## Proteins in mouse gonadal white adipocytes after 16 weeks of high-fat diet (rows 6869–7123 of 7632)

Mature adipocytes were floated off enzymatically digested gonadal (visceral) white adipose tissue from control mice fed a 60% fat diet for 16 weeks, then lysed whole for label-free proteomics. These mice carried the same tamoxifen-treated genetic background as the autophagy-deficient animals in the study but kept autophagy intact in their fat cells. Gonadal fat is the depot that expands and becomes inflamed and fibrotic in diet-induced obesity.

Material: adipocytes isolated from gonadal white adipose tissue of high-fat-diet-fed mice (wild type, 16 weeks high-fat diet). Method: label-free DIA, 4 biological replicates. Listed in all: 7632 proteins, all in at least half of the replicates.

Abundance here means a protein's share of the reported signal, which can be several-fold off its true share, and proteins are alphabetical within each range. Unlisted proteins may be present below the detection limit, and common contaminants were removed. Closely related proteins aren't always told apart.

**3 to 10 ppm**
• Activator of basal transcription 1 (Abt1) [Q9QYL7]
• Microtubule organization protein AKNA (Akna) [Q80VW7]
• Serine/threonine-protein phosphatase 6 regulatory ankyrin repeat subunit C (Ankrd52) [Q8BTI7]
• AP-4 complex subunit beta-1 (Ap4b1) [Q9WV76]
• Aprataxin and PNK-like factor (Aplf) [Q9D842]
• Cysteine protease ATG4C (Atg4c) [Q811C2]
• BMP-binding endothelial regulator protein (Bmper) [Q8CJ69]
• Bromodomain-containing protein 1 (Brd1) [G5E8P1]
• F-actin-uncapping protein LRRC16A (Carmil1) [Q6EDY6]
• Coiled-coil domain containing 121, retrogene 1 (Ccdc121rt1) [E9Q6D3]
• Tumor necrosis factor receptor superfamily member 5 (Cd40) [P27512]
• Hsp90 co-chaperone Cdc37-like 1 (Cdc37l1) [Q9CZP7]
• Battenin (Cln3) [Q61124]
• Chondroitin sulfate N-acetylgalactosaminyltransferase 2 (Csgalnact2) [Q8C1F4]
• Diacylglycerol lipase-alpha (Dagla) [Q6WQJ1]
• Probable ATP-dependent RNA helicase DDX49 (Ddx49) [Q4FZF3]
• Dynein axonemal light chain 4 (Dnal4) [Q9DCM4]
• Eosinophil cationic protein 2 (Ear2) [P97425]
• Protein enabled homolog (Enah) [Q03173]
• F-box only protein 28 (Fbxo28) [Q8BIG4]
• F-box only protein 42 (Fbxo42) [Q6PDJ6]
• tRNA (cytidine(32)/guanosine(34)-2'-O)-methyltransferase (Ftsj1) [Q8CBC7]
• Polypeptide N-acetylgalactosaminyltransferase 4 (Galnt4) [O08832]
• Glycerol kinase 5 (Gk5) [Q8BX05]
• G patch domain-containing protein 1 (Gpatch1) [Q9DBM1]
• G-protein-signaling modulator 1 (Gpsm1) [Q6IR34]
• General transcription factor IIE subunit 1 (Gtf2e1) [Q9D0D5]
• General transcription factor IIH subunit 2 (Gtf2h2) [Q9JIB4]
• Biotin--protein ligase (Hlcs) [Q920N2]
• Homeobox-containing protein 1 (Hmbox1) [Q8BJA3]
• Intraflagellar transport protein 140 homolog (Ift140) [E9PY46]
• Integrin alpha-3 (Itga3) [Q62470]
• Mediator of RNA polymerase II transcription subunit 28 (Med28) [Q920D3]
• tRNA N(3)-cytidine methyltransferase METTL2 (Mettl2) [Q8BMK1]
• 72 kDa type IV collagenase (Mmp2) [P33434]
• Myocardin-related transcription factor A (Mrtfa) [Q8K4J6]
• N-alpha-acetyltransferase 16, NatA auxiliary subunit (Naa16) [Q9DBB4]
• Neutrophilic granule protein (Ngp) [O08692]
• Magnesium transporter NIPA1 (Nipa1) [Q8BHK1]
• U3 small nucleolar RNA-associated protein NOL7 (Nol7) [Q9D7Z3]
• Nostrin (Nostrin) [Q6WKZ7]
• Nuclear receptor subfamily 2 group C member 2 (Nr2c2) [P49117]
• OTU domain-containing protein 7B (Otud7b) [B2RUR8]
• Pannexin-1 (Panx1) [Q9JIP4]
• Protein-L-isoaspartate O-methyltransferase domain-containing protein 2 (Pcmtd2) [Q8BHD8]
• Protein PET100 homolog, mitochondrial (Pet100) [P0DJE0]
• DNA-directed RNA polymerase III subunit RPC3 (Polr3c) [Q9D483]
• Protein-serine O-palmitoleoyltransferase porcupine (Porcn) [Q9JJJ7]
• DNA primase large subunit (Prim2) [P33610]
• Transmembrane gamma-carboxyglutamic acid protein 3 (Prrg3) [Q6PAQ9]
• Roquin-1 (Rc3h1) [Q4VGL6]
• Calcipressin-1 (Rcan1) [Q9JHG6]
• Reticulophagy regulator 1 (Retreg1) [Q8VE91]
• Rapamycin-insensitive companion of mTOR (Rictor) [Q6QI06]
• Rho-related GTP-binding protein RhoE (Rnd3) [P61588]
• Arginine/serine-rich coiled-coil protein 2 (Rsrc2) [A2RTL5]
• Sodium channel protein type 1 subunit alpha (Scn1a) [A2APX8]
• SH3 domain-binding protein 5-like (Sh3bp5l) [Q99LH9]
• Shiftless antiviral inhibitor of ribosomal frameshifting protein homolog (Shfl) [Q8CAK3]
• Ribosome biogenesis protein SLX9 homolog (Slx9) [P58468]
• Sphingosine kinase 1 (Sphk1) [Q8CI15]
• Spindlin-1 (Spin1) [Q61142]
• Protein SSXT (Ss18) [Q62280]
• Tudor domain-containing protein 3 (Tdrd3) [Q91W18]
• Angiopoietin-1 receptor (Tek) [Q02858]
• Transmembrane protein 94 (Tmem94) [Q7TSH8]
• Tumor necrosis factor receptor superfamily member 10B (Tnfrsf10b) [Q9QZM4]
• Trafficking protein particle complex subunit 14 (Trappc14) [Q3UTZ3]
• E3 ubiquitin-protein ligase TRIM33 (Trim33) [Q99PP7]
• Twisted gastrulation protein homolog 1 (Twsg1) [Q9EP52]
• WD and tetratricopeptide repeats protein 1 (Wdtc1) [Q80ZK9]
• Palmitoyltransferase ZDHHC3 (Zdhhc3) [Q8R173]
• Zinc finger MYM-type protein 3 (Zmym3) [Q9JLM4]
• Protein zwilch homolog (Zwilch) [Q8R060]

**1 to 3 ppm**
• RIKEN cDNA 2410002F23 gene (2410002F23Rik) [Q3TE80]
• RIKEN cDNA 2410004B18 gene (2410004B18Rik) [A0A087WQ28]
• RIKEN cDNA 4933434E20 gene (4933434E20Rik) [H7BX33]
• ATP-binding cassette sub-family A member 2 (Abca2) [P41234]
• Acyl-Coenzyme A binding domain containing 4 (Acbd4) [A2AHR2]
• Actin-related protein 8 (Actr8) [Q8R2S9]
• tRNA-specific adenosine deaminase 2 (Adat2) [Q6P6J0]
• Adiponectin receptor protein 2 (Adipor2) [Q8BQS5]
• RNA demethylase ALKBH5 (Alkbh5) [Q3TSG4]
• Protein AMN1 homolog (Amn1) [B8JKV0]
• Ankyrin repeat domain 50 (Ankrd50) [F7BE84]
• Amyloid-beta A4 precursor protein-binding family A member 1 (Apba1) [B2RUJ5]
• AT-rich interactive domain-containing protein 4A (Arid4a) [F8VPQ2]
• Arrestin domain-containing protein 1 (Arrdc1) [Q99KN1]
• ATPase family AAA domain-containing protein 2 (Atad2) [Q8CDM1]
• 5-azacytidine-induced protein 2 (Azi2) [Q9QYP6]
• Bcl-2-binding component 3 (Bbc3) [Q99ML1]
• HMG box transcription factor BBX (Bbx) [Q8VBW5]
• Bcl-2-like protein 11 (Bcl2l11) [O54918]
• Golgin-45 (Blzf1) [Q8R2X8]
• Bromodomain-containing protein 7 (Brd7) [O88665]
• Calmodulin-regulated spectrin-associated protein 1 (Camsap1) [A2AHC3]
• CMRF35-like molecule 7 (Cd300lb) [Q3U497]
• Codanin-1 (Cdan1) [Q8CC12]
• Cyclin-dependent kinase 4 inhibitor B (Cdkn2b) [P55271]
• Creatine kinase M-type (Ckm) [P07310]
• H(+)/Cl(-) exchange transporter 6 (Clcn6) [O35454]
• C-type lectin domain family 4, member a3 (Clec4a3) [Q8JZX6]
• Dual specificity protein kinase CLK3 (Clk3) [O35492]
• CCR4-NOT transcription complex subunit 6-like (Cnot6l) [Q8VEG6]
• Coordinator of PRMT5 and differentiation stimulator (Coprs) [Q9CQ13]
• Cytoplasmic polyadenylation element-binding protein 2 (Cpeb2) [Q812E0]
• DDB1- and CUL4-associated factor 1 (Dcaf1) [Q80TR8]
• Phospholipase DDHD1 (Ddhd1) [Q80YA3]
• Differentially expressed in FDCP 8 (Def8) [Q99J78]
• DIS3-like exonuclease 1 (Dis3l) [Q8C0S1]
• DnaJ homolog subfamily C member 17 (Dnajc17) [Q91WT4]
• Dynamin-binding protein (Dnmbp) [Q6TXD4]
• Dipeptidase 2 (Dpep2) [Q8C255]
• tRNA-dihydrouridine(20) synthase [NAD(P)+]-like (Dus2) [Q9D7B1]
• Segment polarity protein dishevelled homolog DVL-3 (Dvl3) [Q61062]
• Cytoplasmic dynein 2 heavy chain 1 (Dync2h1) [Q45VK7]
• EGF-containing fibulin-like extracellular matrix protein 2 (Efemp2) [Q9WVJ9]
• Histone-lysine N-methyltransferase EHMT1 (Ehmt1) [Q5DW34]
• eIF-2-alpha kinase GCN2 (Eif2ak4) [Q9QZ05]
• Engulfment and cell motility protein 3 (Elmo3) [Q8BYZ7]
• Endomucin (Emcn) [Q9R0H2]
• EMILIN-2 (Emilin2) [Q8K482]
• Histone acetyltransferase p300 (Ep300) [B2RWS6]
• Band 4.1-like protein 3 (Epb41l3) [Q9WV92]
• DNA excision repair protein ERCC-1 (Ercc1) [P07903]
• Exocyst complex component 3-like protein 4 (Exoc3l4) [Q6DIA2]
• Acyl-CoA 6-desaturase (Fads2) [Q9Z0R9]
• F-box and leucine-rich repeat protein 18 (Fbxl18) [E9PYR1]
• F-box and WD-40 domain protein 17 (Fbxw17) [Q8CFE8]
• rRNA-processing protein FCF1 homolog (Fcf1) [Q9CTH6]
• F-BAR and double SH3 domains protein 2 (Fchsd2) [Q3USJ8]
• FYVE, RhoGEF and PH domain-containing protein 3 (Fgd3) [O88842]
• Forkhead box protein P1 (Foxp1) [P58462]
• Tyrosine-protein kinase Fyn (Fyn) [P39688]
• GA-binding protein subunit beta-1 (Gabpb1) [Q00420]
• Polypeptide N-acetylgalactosaminyltransferase 15 (Galnt15) [Q9D2N8]
• GAS2-like protein 1 (Gas2l1) [Q8JZP9]
• Gem-associated protein 6 (Gemin6) [Q9CX53]
• Gamma-glutamylaminecyclotransferase (Ggact) [Q923B0]
• D-glucuronyl C5-epimerase (Glce) [Q9EPS3]
• Lysosomal cholesterol signaling protein (Gpr155) [A2AWR3]
• GTP-binding protein 10 (Gtpbp10) [Q8K013]
• Intracellular hyaluronan-binding protein 4 (Habp4) [Q9JKS5]
• HAUS augmin-like complex subunit 1 (Haus1) [Q8BHX1]
• Protein HIRA (Hira) [Q61666]
• ICOS ligand (Icoslg) [Q9JHJ8]
• Intraflagellar transport protein 172 homolog (Ift172) [Q6VH22]
• Insulin-like growth factor-binding protein 4 (Igfbp4) [P47879]
• Immunoglobulin heavy variable 7-3 (Ighv7-3) [A0A075B5R2]
• Integrator complex subunit 15 (Ints15) [Q8BGA7]
• Bifunctional peptidase and (3S)-lysyl hydroxylase Jmjd7 (Jmjd7) [P0C872]
• Lysine-specific demethylase 5A (Kdm5a) [Q3UXZ9]
• Lysine-specific demethylase 6A (Kdm6a) [O70546]
• Kinesin-like protein KIF21B (Kif21b) [Q9QXL1]
• Kinesin-like protein KIFC1 (Kifc1) [Q9QWT9]
• Kelch-like protein 11 (Klhl11) [Q8CE33]
• Histone-lysine N-methyltransferase 2B (Kmt2b) [O08550]
• Linker for activation of T-cells family member 2 (Lat2) [Q9JHL0]
• LIM domain kinase 1 (Limk1) [P53668]
• Latent-transforming growth factor beta-binding protein 1 (Ltbp1) [Q8CG19]
• LysM and putative peptidoglycan-binding domain-containing protein 1 (Lysmd1) [Q9D0E3]
• Mediator of RNA polymerase II transcription subunit 17 (Med17) [Q8VCD5]
• Mediator of RNA polymerase II transcription subunit 20 (Med20) [Q9R0X0]
• Mediator of RNA polymerase II transcription subunit 21 (Med21) [Q9CQ39]
• Mediator of RNA polymerase II transcription subunit 29 (Med29) [Q9DB91]
• Myocyte-specific enhancer factor 2A (Mef2a) [Q60929]
• E3 ubiquitin-protein ligase Midline-1 (Mid1) [O70583]
• Mitotic deacetylase associated SANT domain protein (Mideas) [E9Q2I4]
• Muskelin (Mkln1) [O89050]
• Matrix metalloproteinase-14 (Mmp14) [P53690]
• Multiple myeloma tumor-associated protein 2 homolog (Mmtag2) [Q99LX5]
• rRNA methyltransferase 2, mitochondrial (Mrm2) [Q9CPY0]
• Large ribosomal subunit protein bL20m (Mrpl20) [Q9CQL4]
• Translation initiation factor IF-3, mitochondrial (Mtif3) [Q9CZD5]
• Bifunctional heparan sulfate N-deacetylase/N-sulfotransferase 1 (Ndst1) [Q3UHN9]
• NF-kappa-B inhibitor epsilon (Nfkbie) [O54910]
• Nucleolar MIF4G domain-containing protein 1 (Nom1) [Q3UFM5]
• Nuclear receptor subfamily 2 group C member 1 (Nr2c1) [Q505F1]
• Histone-lysine N-methyltransferase NSD3 (Nsd3) [Q6P2L6]
• Nucleotide triphosphate diphosphatase NUDT15 (Nudt15) [Q8BG93]
• Nucleoporin NUP42 (Nup42) [Q8CIC2]
• Oxysterol-binding protein-related protein 5 (Osbpl5) [Q9ER64]
• Phosphoprotein associated with glycosphingolipid-enriched microdomains 1 (Pag1) [Q3U1F9]
• Platelet endothelial aggregation receptor 1 (Pear1) [Q8VIK5]
• Peroxisome biogenesis factor 2 (Pex2) [P55098]
• Phosphatase and actin regulator (Phactr2) [B1AVN9]
• E3 SUMO-protein ligase PIAS1 (Pias1) [O88907]
• Paired immunoglobulin-like type 2 receptor alpha (Pilra) [Q2YFS3]
• 1-phosphatidylinositol 4,5-bisphosphate phosphodiesterase delta-3 (Plcd3) [Q8K2J0]
• Pleckstrin homology domain-containing family B member 2 (Plekhb2) [Q9QZC7]
• Phospholipid phosphatase 2 (Plpp2) [Q9DAX2]
• Phospholipid scramblase 4 (Plscr4) [P58196]
• DNA polymerase epsilon subunit 4 (Pole4) [Q9CQ36]
• Proteoglycan 4 (Prg4) [Q9JM99]
• Protein PRRC2B (Prrc2b) [Q7TPM1]
• Pygopus 2 (Pygo2) [Q80V76]
• RNA-binding protein with multiple splicing 2 (Rbpms2) [Q8VC52]
• Transcription factor RelB (Relb) [Q04863]
• Guanine nucleotide exchange factor subunit RIC1 (Ric1) [Q69ZJ7]
• E3 ubiquitin-protein ligase RNF149 (Rnf149) [Q3U2C5]
• Hydroxyacyl-thioester dehydratase type 2 (Rpp14) [J3QMX0]
• Ribonuclease P protein subunit p38 (Rpp38) [Q80UU2]
• Ribosomal protein S6 kinase alpha-5 (Rps6ka5) [Q8C050]
• Mitochondrial mRNA pseudouridine synthase Rpusd3 (Rpusd3) [Q14AI6]
• AP-4 complex accessory subunit RUSC1 (Rusc1) [Q8BG26]
• Syndecan-1 (Sdc1) [P18828]
• Secretion-regulating guanine nucleotide exchange factor (Sergef) [Q80YD6]
• Protein Z-dependent protease inhibitor (Serpina10) [Q8R121]
• Splicing factor, suppressor of white-apricot homolog (Sfswap) [Q3USH5]
• Paired amphipathic helix protein Sin3b (Sin3b) [Q62141]
• Neutral amino acid transporter A (Slc1a4) [O35874]
• Sulfate transporter (Slc26a2) [Q62273]
• Sugar transporter SWEET1 (Slc50a1) [Q9CXK4]
• Sodium/hydrogen exchanger 7 (Slc9a7) [Q8BLV3]
• SWI/SNF-related matrix-associated actin-dependent regulator of chromatin subfamily D member 1 (Smarcd1) [Q61466]
• Smad nuclear-interacting protein 1 (Snip1) [Q8BIZ6]
• Sorting nexin-21 (Snx21) [Q3UR97]
• Signal transducer and activator of transcription 3 (Stat3) [P42227]
• Amine sulfotransferase (Sult3a1) [O35403]
• STAGA complex 65 subunit gamma (Supt7l) [Q9CZV5]
• KICSTOR complex protein SZT2 (Szt2) [A2A9C3]
• Protein TANC2 (Tanc2) [A2A690]
• Transport and Golgi organization protein 6 homolog (Tango6) [Q8C3S2]
• TATA box-binding protein-like 1 (Tbpl1) [P62340]
• Testis expressed gene 21 (Tex21) [A0A1W2P825]
• Transmembrane protein 200C (Tmem200c) [J3QK46]
• Transmembrane protein 267 (Tmem267) [Q8VDR5]
• Transmembrane and ubiquitin-like domain-containing protein 2 (Tmub2) [Q3V209]
• Tumor necrosis factor receptor superfamily member 22 (Tnfrsf22) [Q9ER62]
• TOM1-like protein 1 (Tom1l1) [Q923U0]
• E3 ubiquitin-protein ligase Topors (Topors) [Q80Z37]
• TNF receptor-associated factor 5 (Traf5) [P70191]
• Tripartite motif-containing protein 2 (Trim2) [Q9ESN6]
• E3 ubiquitin-protein ligase TRIM35 (Trim35) [Q8C006]
• Transient receptor potential cation channel subfamily M member 7 (Trpm7) [Q923J1]
• Tetratricopeptide repeat protein 17 (Ttc17) [E9PVB5]
• Terminal uridylyltransferase 4 (Tut4) [B2RX14]
• Thymidylate synthase (Tyms) [P07607]
• Nucleolar transcription factor 1 (Ubtf) [A2AWT7]
• E3 ubiquitin-protein ligase UHRF1 (Uhrf1) [Q8VDF2]
• UMAP1-MVP12 associated (UMA) domain containing 1 (Umad1) [E0CXP6]
• Nucleolar pre-ribosomal-associated protein 1 (Urb1) [Q571H0]
• Ubiquitin carboxyl-terminal hydrolase 32 (Usp32) [F8VPZ3]
• Serine/threonine-protein kinase VRK3 (Vrk3) [Q8K3G5]
• WD repeat and HMG-box DNA-binding protein 1 (Wdhd1) [P59328]
• WD repeat-containing protein 47 (Wdr47) [Q8CGF6]
• WD repeat-containing protein 62 (Wdr62) [Q3U3T8]
• Integrator complex assembly factor WDR73 (Wdr73) [Q9CWR1]
• Winged helix repair factor 1 (Whr1) [Q9JHN8]
• Xylosyltransferase 1 (Xylt1) [Q811B1]
• YEATS domain-containing protein 4 (Yeats4) [Q9CR11]
• Zinc finger CCHC domain-containing protein 17 (Zcchc17) [Q9ESX4]
• Zinc finger CCHC domain-containing protein 2 (Zcchc2) [Q69ZB8]
• Zinc finger protein 384 (Zfp384) [D3YX49]
• Protrudin (Zfyve27) [Q3TXX3]